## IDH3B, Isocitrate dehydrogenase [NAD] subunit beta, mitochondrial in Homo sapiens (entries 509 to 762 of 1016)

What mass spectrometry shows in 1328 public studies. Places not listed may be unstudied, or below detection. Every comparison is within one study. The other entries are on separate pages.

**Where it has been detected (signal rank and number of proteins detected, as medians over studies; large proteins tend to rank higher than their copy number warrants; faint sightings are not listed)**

* pericytes (Homo sapiens with Human immunodeficiency virus 1 with Severe acute respiratory syndrome coronavirus 2); #1900 of 6500 (1 study)
* UM-UC-3 cells; #1500 of 4100 (2 studies, 1300 to 1700)
* fibroblasts; #1900 of 6800 (5 studies, 1300 to 3100)
* MDA-MB-231 cells; #1600 of 4700 (34 studies, middle half 1300 to 1800)
* exocrine pancreas; #1800 of 5800 (2 studies, 1700 to 1900)
* HT-1080 cells; #1700 of 5000 (5 studies, 1100 to 1900)
* epidermis of skin equivalent; #1400 of 3700 (1 study)
* duodenum; #800 of 1200 (1 study)
* iPSC-derived astrocytes; #1900 of 6800 (4 studies, 710 to 3200)
* AML cells; #1800 of 5800 (4 studies, 1400 to 2500)
* skull bone marrow; #1600 of 4300 (1 study)
* intervertebral disc (Homo sapiens with Mycobacterium tuberculosis); #880 of 1400 (1 study)
* 92-1 cells; #1300 of 2900 (1 study)
* ECRF24 cells; #1400 of 3300 (1 study)
* meibomian gland carcinoma cells; #1500 of 3800 (1 study)
* Huh7 cells (Homo sapiens with Poliovirus); #1000 of 1800 (1 study)
* 2102Ep cells; #1400 of 3200 (1 study)
* HK-2 cells (Homo sapiens with Severe acute respiratory syndrome coronavirus 2); #1600 of 4300 (1 study)
* macrophages; #1400 of 3600 (2 studies, 1200 to 1600)
* pancreatic tumor epithelium; #1400 of 3200 (1 study)
* thyroid gland; #1500 of 4100 (2 studies, 1300 to 1800)
* H1975 cells; #1300 of 3000 (1 study)
* UPMM2 cells; #1300 of 3000 (1 study)
* skin-derived mast cells; #1500 of 4100 (1 study)
* mammary xenograft tumor (Homo sapiens with Mus musculus); #2200 of 8100 (1 study)
* NALM-6 cells; #2200 of 8100 (1 study)
* hepatocyte-like cells; #1400 of 3300 (1 study)
* LOUCY cells; #1500 of 3600 (1 study)
* lung tumor; #1700 of 4700 (5 studies, 1200 to 2400)
* esophagus; #1900 of 5800 (3 studies, 1700 to 2300)
* SCC-25 cells; #1400 of 3300 (1 study)
* epithelial cells; #1300 of 2900 (1 study)
* LN-229 cells; #1300 of 2900 (1 study)
* OE19 cells; #1400 of 3200 (1 study)
* umbilical vein endothelial cells; #1800 of 5600 (4 studies, 1500 to 2600)
* skeletal muscle myotubes; #1400 of 3400 (2 studies, 1300 to 1600)
* pancreatic β-like cell spheroids; #1200 of 2400 (1 study)
* bone marrow; #1500 of 3800 (2 studies, 1200 to 1900)
* iPSC-derived astrocytes (Homo sapiens with JC polyomavirus); #2200 of 7600 (1 study)
* kidney tubules; #1700 of 5000 (1 study)
* mitral valve; #1400 of 3000 (1 study)
* double-positive cells; #1900 of 5800 (1 study)
* hepatocytes; #1600 of 4300 (6 studies, 1200 to 2000)
* CD8+ T cells; #1300 of 2600 (3 studies, 1200 to 1600)
* visceral adipose tissue; #1200 of 2400 (2 studies, 940 to 1500)
* Caki-1 cells; #1500 of 3400 (1 study)
* IMR-90 cells; #2200 of 7500 (1 study)
* HFF-1 cells; #1700 of 4700 (4 studies, 1300 to 2700)
* NBL-S cells; #1600 of 3900 (1 study)
* BT40 cells; #1700 of 4600 (1 study)
* pancreatic ductal adenocarcinoma xenograft (Homo sapiens with Mus musculus); #1300 of 2800 (1 study)
* ACHN cells; #1500 of 3400 (1 study)
* Huh7 cells (Homo sapiens with Zika virus); #1100 of 1800 (1 study)
* MEL202 R625G-DEG cells; #2200 of 7900 (1 study)
* intervertebral disc; #940 of 1400 (1 study)
* placenta; #1200 of 2100 (2 studies, 770 to 1500)
* A2780 cells; #2000 of 6100 (4 studies, 1100 to 2200)
* monocyte-derived mature dendritic cells; #1600 of 3900 (1 study)
* brain microvascular endothelial cells; #1800 of 4900 (5 studies, 1700 to 4500)
* A1847 cells; #1700 of 4400 (1 study)
* gingival fibroblasts (Homo sapiens with Human alphaherpesvirus 1); #1800 of 5200 (1 study)
* intestine; #1300 of 2600 (1 study)
* trophectoderm-like cells; #2400 of 8600 (1 study)
* A-498 cells; #1900 of 5300 (2 studies, 1800 to 1900)
* colorectal tumor; #1500 of 3600 (4 studies, 1200 to 1600)
* tumor; #2000 of 6200 (1 study)
* imBMEP-A cells; #1500 of 3500 (1 study)
* SH-SY5Y cells; #2200 of 7500 (13 studies, middle half 2000 to 2600)
* Caki-2 cells; #1500 of 3300 (1 study)
* intermediate monocytes; #1600 of 4100 (1 study)
* kidney tubular epithelial cells; #2500 of 9200 (1 study)
* activated CD4+ T cells; #1500 of 3400 (1 study)
* AsPC-1 cells; #1600 of 4000 (3 studies, 1200 to 1700)
* LUHMES cells; #1800 of 4700 (2 studies, 1500 to 2000)
* breast; #2000 of 5900 (3 studies, 800 to 3200)
* colon organoids; #1500 of 3300 (3 studies, 1500 to 1600)
* MOLM-13 cells; #1800 of 4800 (4 studies, 1200 to 2200)
* OVSAHO cells; #1800 of 5000 (1 study)
* astrocytes (Homo sapiens with Human immunodeficiency virus 1 with Severe acute respiratory syndrome coronavirus 2); #1900 of 5600 (1 study)
* astrocytes; #1900 of 5600 (1 study)
* SW1710 cells; #1300 of 2500 (1 study)
* pelvis; #1900 of 5400 (1 study)
* T47D cells; #1700 of 4300 (8 studies, middle half 1100 to 2000)
* induced regulatory T cells; #1600 of 3500 (1 study)
* thyroid; #1200 of 2200 (1 study)
* endothelial cells; #1700 of 4300 (1 study)
* BT-549 cells; #2000 of 5900 (4 studies, 1700 to 2300)
* cartilage chondrocytes; #1500 of 3100 (1 study)
* trophectoderm stem cells; #1400 of 3000 (1 study)
* SNU-387 cells; #2100 of 6300 (2 studies, 1500 to 2800)
* DU145 cells; #2100 of 6200 (2 studies, 1900 to 2300)
* MKL-1 cells (Homo sapiens with Merkel cell polyomavirus); #1700 of 3900 (1 study)
* synovial fibroblasts; #2100 of 6000 (1 study)
* podocytes; #1400 of 2900 (1 study)
* entorhinal cortex; #1900 of 4800 (1 study)
* liver; #1900 of 4800 (17 studies, middle half 1600 to 2300)
* DKFZ-BT40 cells; #2000 of 5600 (1 study)
* brown adipocytes; #1500 of 3100 (1 study)
* ovarian carcinoma; #1800 of 4400 (1 study)
* coronary artery endothelial cells; #1700 of 3900 (4 studies, 1400 to 2600)
* astrocytes (Homo sapiens with Severe acute respiratory syndrome coronavirus 2); #2000 of 5600 (1 study)
* ABC-1 cells; #1600 of 3300 (1 study)
* mature monocyte-derived dendritic cells; #1700 of 3800 (1 study)
* NCI-H1975 cells; #2000 of 5500 (2 studies, 1100 to 3000)
* JHOC-5 cells; #2300 of 6900 (2 studies, 2100 to 2500)
* Hs 766T cells; #1400 of 2700 (1 study)
* bile duct; #1900 of 4600 (1 study)
* UPMM3 cells; #1600 of 3200 (1 study)
* hepatic progenitor cells; #1600 of 3400 (1 study)
* primary hepatocytes; #2000 of 5400 (2 studies, 1900 to 2200)
* induced pluripotent stem cells; #2500 of 7800 (13 studies, middle half 2200 to 3100)
* aortic endothelial cells; #2200 of 6100 (2 studies, 1300 to 3100)
* alveolar type 2 epithelial cells; #1400 of 2600 (1 study)
* monocytes; #1500 of 2800 (3 studies, 740 to 2000)
* Huh7 cells (Homo sapiens with Dengue virus); #1200 of 1800 (1 study)
* honeycomb cyst airway; #1700 of 3500 (1 study)
* HMEC-1 cells; #1600 of 3300 (1 study)
* skin fibroblasts; #1800 of 3900 (8 studies, middle half 1600 to 2000)
* HSB-2 cells; #1600 of 3300 (1 study)
* CD34+ bone marrow cells; #1800 of 4100 (1 study)
* PL45 cells; #1400 of 2500 (1 study)
* HFE cells; #1200 of 1700 (1 study)
* dermal fibroblasts; #2200 of 5700 (8 studies, middle half 1900 to 2500)
* iPSC-derived macrophages; #1900 of 4500 (4 studies, 1100 to 2500)
* HFE145 cells; #1400 of 2400 (1 study)
* stem cell-derived cerebral organoids; #2100 of 5600 (1 study)
* SK-N-BE(2)-C cells; #2000 of 4700 (1 study)
* prostate; #2000 of 4700 (2 studies, 880 to 3000)
* HD-MB03 cells; #1900 of 4300 (2 studies, 1300 to 2500)
* LS174T cells; #2000 of 4700 (2 studies, 1200 to 2700)
* HPAF-II cells; #1500 of 2700 (3 studies, 1100 to 1800)
* endothelial colony forming cells; #2600 of 8300 (1 study)
* hTERT RPE-1 cells; #2400 of 7100 (3 studies, 1700 to 2400)
* NCI-H292 cells; #1300 of 2000 (1 study)
* pancreatic cancer cell lines; #1700 of 3500 (1 study)
* triple-negative breast cancer cells; #1400 of 2300 (1 study)
* tonsil; #2100 of 5000 (1 study)
* breast tumor; #1900 of 4100 (7 studies, 1200 to 2600)
* iPSC-derived neurons; #2400 of 6800 (6 studies, 1900 to 2700)
* WI-38 cells; #1500 of 2500 (1 study)
* pancreatic stellate cells; #1900 of 4200 (1 study)
* NUGC cells; #1400 of 2200 (1 study)
* CFPAC-1 cells; #1400 of 2300 (1 study)
* trophoblast stem cells; #2100 of 5200 (2 studies, 1800 to 2500)
* pelvis bone marrow; #2200 of 5500 (1 study)
* myotubes; #1800 of 3700 (2 studies, 1400 to 2200)
* ascending colon; #1400 of 2300 (1 study)
* skull; #2100 of 5100 (1 study)
* HEL cells; #2200 of 5500 (1 study)
* VL-17A cells; #2400 of 6100 (1 study)
* KM12 cells; #2200 of 5500 (2 studies, 1400 to 3100)
* EGI-1 cells; #2300 of 5800 (1 study)
* urinary bladder; #2100 of 4600 (1 study)
* lentoid bodies; #2900 of 8700 (1 study)
* umbilical cord blood; #1400 of 2200 (1 study)
* BJ-5ta cells; #2500 of 6400 (1 study)
* intracellular in epithelial cells (Pseudomonas aeruginosa with Homo sapiens); #2000 of 4200 (1 study)
* coronary artery smooth muscle cells; #2000 of 4000 (1 study)
* amnion; #1400 of 2100 (1 study)
* HFFF2 cells; #2500 of 6700 (1 study)
* HPDE cells; #1600 of 2500 (1 study)
* DAOY cells; #2400 of 5900 (2 studies, 2100 to 2700)
* KURAMOCHI cells; #2200 of 5100 (1 study)
* HFF-1 cells (Homo sapiens with Monkeypox virus); #1700 of 3000 (1 study)
* SK-MEL-147 cells; #2800 of 8000 (1 study)
* sonicate fluid; #1600 of 2700 (1 study)
* kidney organoids; #2100 of 4200 (1 study)
* dental pulp stem cells; #2100 of 4400 (1 study)
* skin; #2200 of 5000 (4 studies, 1400 to 2600)
* H1688 cells; #1500 of 2200 (1 study)
* colon submucosa/wall; #1700 of 3000 (1 study)
* 1BR3-hTERT cells; #2700 of 7400 (1 study)
* 143B cells; #2200 of 4500 (1 study)
* LN-18 cells; #1500 of 2300 (1 study)
* MUTZ-3 cells; #2100 of 4200 (1 study)
* SUIT-2 cells; #1600 of 2500 (1 study)
* ovarian clear cell carcinoma cells; #2500 of 6100 (1 study)
* UMRC-2 cells; #1600 of 2400 (1 study)
* ES-2 cells; #2300 of 4800 (1 study)
* cardiac fibroblasts; #2100 of 3900 (1 study)
* H226 cells; #1800 of 3100 (1 study)
* epidermis; #1700 of 2600 (1 study)
* colorectal adenoma; #2400 of 5200 (2 studies, 2000 to 2700)
* SU-DIPGXIII cells; #1700 of 2600 (1 study)
* low-density neutrophils; #1900 of 3200 (1 study)
* NLF cells; #2000 of 3600 (1 study)
* A375R cells; #2500 of 5600 (1 study)
* platelets; #2000 of 3500 (4 studies, 1200 to 2500)
* iPSC-derived neural cells; #3000 of 8300 (1 study)
* liver endothelial cells; #3100 of 8400 (1 study)
* fibroblastic foci; #1700 of 2700 (1 study)
* HGEK-16 gingival keratinocytes (Homo sapiens with Aggregatibacter aphrophilus); #1900 of 3300 (1 study)
* femoral artery; #2000 of 3600 (1 study)
* cardiac endothelial cells; #3100 of 8400 (1 study)
* KGN cells; #2200 of 4100 (3 studies, 1600 to 2400)
* neuroblastoma cells; #2100 of 3800 (1 study)
* neuroepithelial stem cells; #1900 of 3200 (1 study)
* olfactory neuroepithelial cells; #1800 of 2900 (1 study)
* hepatocyte spheroids; #1900 of 3200 (3 studies, 1200 to 2000)
* exocrine pancreas parenchyma; #1700 of 2500 (1 study)
* brain endothelial cells; #3200 of 8500 (1 study)
* BLM cells; #3000 of 7700 (1 study)
* HGEK-16 gingival keratinocytes (Homo sapiens with Aggregatibacter aphrophilus with Aggregatibacter actinomycetemcomitans); #2000 of 3300 (1 study)
* neural progenitor cells; #2900 of 7300 (3 studies, 2300 to 3900)
* ARPE-19 cells; #2800 of 6600 (2 studies, 2600 to 3000)
* myoblasts (Homo sapiens with Zika virus); #2000 of 3300 (1 study)
* RPTEC/TERT1 cells; #2000 of 3300 (2 studies, 1700 to 2300)
* lung endothelial cells; #3200 of 8500 (1 study)
* low-grade serous ovarian cancer cells; #2000 of 3400 (1 study)
* RCC4 cells; #2800 of 6300 (1 study)
* stratum corneum; #2100 of 3500 (1 study)
* HGEK-16 gingival keratinocytes (Homo sapiens with Aggregatibacter actinomycetemcomitans); #2000 of 3300 (1 study)
* internal thoracic artery endothelial cells; #1900 of 3000 (1 study)
* CA1 region of hippocampus; #2600 of 5300 (1 study)
* HGEK-16 gingival keratinocytes; #2000 of 3100 (1 study)
* IGROV1 cells; #2500 of 5200 (1 study)
* pancreatic duct-like organoids; #2500 of 5200 (2 studies, 2400 to 2700)
* vertebra; #2700 of 5700 (1 study)
* iPSC-derived neuronal cells; #3100 of 7600 (1 study)
* small airway; #1800 of 2600 (1 study)
* ALL-SIL cells; #2100 of 3300 (1 study)
* cytotrophoblast progenitor cells; #2000 of 2900 (1 study)
* blood outgrowth endothelial cells; #3300 of 8300 (1 study)
* myoblasts; #2100 of 3400 (1 study)
* kidney endothelial cells; #3400 of 8500 (1 study)
* 3D bone model; #2100 of 3300 (1 study)
* BeWo b30 cells; #2300 of 4000 (1 study)
* foreskin fibroblasts; #2600 of 5100 (2 studies, 1400 to 3900)
* H441 cells; #3300 of 7700 (2 studies, 2900 to 3600)
* cholangiocytes; #3200 of 7500 (1 study)
* oral squamous cell carcinoma; #2500 of 4600 (1 study)
* adipose-derived stem cells; #2100 of 3100 (1 study)
* pancreatic stroma; #2800 of 5300 (1 study)
* hematopoietic stem cells; #2200 of 3500 (1 study)
* aortic smooth muscle cells; #2800 of 5300 (1 study)
* AC16 cells (Homo sapiens with Severe acute respiratory syndrome coronavirus 2); #2500 of 4400 (1 study)
* pluripotent stem cell-derived neurons; #2500 of 4100 (1 study)
* KCNR cells; #3700 of 8700 (1 study)
* neutrophils; #2400 of 3800 (2 studies, 1400 to 3500)
* bronchoalveolar lavage fluid; #2700 of 4600 (1 study)
* hCMEC/D3 cells; #2900 of 5500 (2 studies, 1500 to 4300)
* metastatic pancreatic ductal adenocarcinoma tumor; #3300 of 7000 (1 study)
* H9 embryonic stem cells; #2700 of 4600 (1 study)
* carotid atherosclerotic plaque; #2700 of 4400 (1 study)
* bone marrow mesenchymal progenitor cells; #2400 of 3500 (1 study)
* stem cell-derived islets; #2800 of 4700 (1 study)
* iPSC-derived cardiomyocyte differentiation culture; #2700 of 4400 (1 study)
* bone marrow stromal stem cells; #2500 of 3700 (1 study)
* NIH:OVCAR-3 cells; #2900 of 4900 (1 study)
* pleura; #3300 of 5500 (1 study)
* hESC-derived organoids; #3800 of 7200 (1 study)
* embryoid bodies; #3800 of 7200 (1 study)
* neural stem cells; #4200 of 8400 (2 studies, 3600 to 4800)
* MAST109 cells; #4500 of 8700 (1 study)